**yibQ, Uncharacterized protein YibQ, Escherichia coli [P37691]**

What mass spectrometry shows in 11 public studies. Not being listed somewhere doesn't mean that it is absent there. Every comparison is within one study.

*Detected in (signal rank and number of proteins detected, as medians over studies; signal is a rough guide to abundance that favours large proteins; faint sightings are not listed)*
cultured cells (Escherichia coli with Escherichia virus T7)  no. 1400 of 2700 (1 study)
cultured cells  no. 1500 of 2200 (9 studies, middle half 1400 to 1600)

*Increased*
Escherichia coli K-12 cells growing in LB; 90 min outgrowth vs stationary phase (0 min): quantified only in 90 min (n=2)
Escherichia coli K-12 MG1655 cultures; 5x rnpA49 amplification vs rnpA49 parent, both at 40 C: 1.4× (n=2)

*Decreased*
Escherichia coli K-12 MG1655 cells grown in Gutnick minimal medium and nitrogen-starved for 24 h; hfq deletion vs wild type: 1.5× (n=3)